== Metabolites in blood plasma of critically ill, mechanically ventilated children (reversed-phase negative mode) ==

Blood plasma from intubated children in a paediatric intensive care study of tobacco smoke exposure and the lung microbiome was profiled by high-resolution LC-MS. Samples from children with and without smoke exposure are combined. Reversed-phase chromatography in negative ion mode favours acidic and more hydrophobic compounds such as free fatty acids.

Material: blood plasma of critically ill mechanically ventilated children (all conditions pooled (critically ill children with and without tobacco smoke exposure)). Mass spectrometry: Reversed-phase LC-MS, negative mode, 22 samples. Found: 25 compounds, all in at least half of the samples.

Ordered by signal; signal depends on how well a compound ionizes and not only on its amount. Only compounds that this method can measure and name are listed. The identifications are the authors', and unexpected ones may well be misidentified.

Linoleic acid
Palmitic acid
Stearic acid
O-Acetylserine
gamma-Linolenic acid
Glutamine
Docosahexaenoic acid
2-Oxoglutaric acid
Lysine
Heptadecanoic acid
Uridine
Cystine
2-Aminoisobutyric acid
Aminoadipic acid
Hydroxykynurenine
Oxalic acid
Phosphoethanolamine
Glycocholic acid
N-Acetylaspartic acid
Maleic acid
Glucose 6-phosphate
Heptanoic acid
2-Oxoadipic acid
Arachidic acid
3-Phosphoglyceric acid

Free fatty acids dominate, led by linoleic, palmitic and stearic acids, with docosahexaenoic acid also well represented, as expected for non-esterified fatty acids in plasma in this ionisation mode. Only a small annotated panel is reported.